**Spleen metabolites in male F344 rats after 8 weeks of treadmill endurance training**

Six-month-old male Fischer 344 rats ran on a treadmill five days a week for eight weeks. The protocol was progressive, reaching about 70% of maximal oxygen uptake for 50 minutes per session. They were compared with age-matched sedentary rats placed on a stationary treadmill on the same schedule. Spleen extracts were profiled by HILIC chromatography with positive-mode mass spectrometry.

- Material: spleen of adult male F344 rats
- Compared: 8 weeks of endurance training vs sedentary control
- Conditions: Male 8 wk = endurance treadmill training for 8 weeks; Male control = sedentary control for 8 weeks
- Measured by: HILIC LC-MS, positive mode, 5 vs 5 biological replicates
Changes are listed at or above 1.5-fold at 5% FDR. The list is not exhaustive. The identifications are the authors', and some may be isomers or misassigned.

Of 219 compounds compared, none was higher and 1 lower in “Male 8 wk” than in “Male control”.

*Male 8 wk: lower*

| compound | factor | consistent replicates |
| --- | --- | --- |
| Acisoga | 1.7× | 5/5 |

Almost the whole measured set of spleen polar metabolites showed no detectable change with training. Acisoga, a pyrrolidinone formed during breakdown of the polyamine spermidine, was lower. Rats trained for shorter periods tended to show a partial version of the same decrease.